## Val-His

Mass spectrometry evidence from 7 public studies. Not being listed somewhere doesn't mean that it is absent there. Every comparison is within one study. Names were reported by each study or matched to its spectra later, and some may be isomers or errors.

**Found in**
liver (Homo sapiens); 1 study
jejunum lumen (Homo sapiens); 1 study
intestinal lumen (Homo sapiens); 1 study
stool (Homo sapiens); 1 study
A549 cells (Homo sapiens); 1 study
A549 cells (Homo sapiens with Rickettsia parkeri); 1 study
cecal contents (Mus musculus); 1 study
cecal contents (Mus musculus with Eggerthella lenta); 1 study
large intestine contents (Mus musculus); 1 study
large intestine contents (Mus musculus with Eggerthella lenta); 1 study
small intestine contents (Mus musculus); 1 study
small intestine contents (Mus musculus with Eggerthella lenta); 1 study
cultured cells (Veillonella parvula); 1 study
feces (microbial community with Homo sapiens); 1 study

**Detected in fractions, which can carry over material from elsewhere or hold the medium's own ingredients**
cultured cells, culture medium (Veillonella parvula); 1 study

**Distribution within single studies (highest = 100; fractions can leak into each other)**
Mus musculus: pons 100, cerebral cortex 96, medulla 96, hypothalamus 85, down to olfactory bulb 14

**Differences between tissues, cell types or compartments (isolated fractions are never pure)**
olfactory bulb vs cerebral cortex — brain regions of 92-week-old wild-type C57BL/6N mice — 7.1x lower (n=15)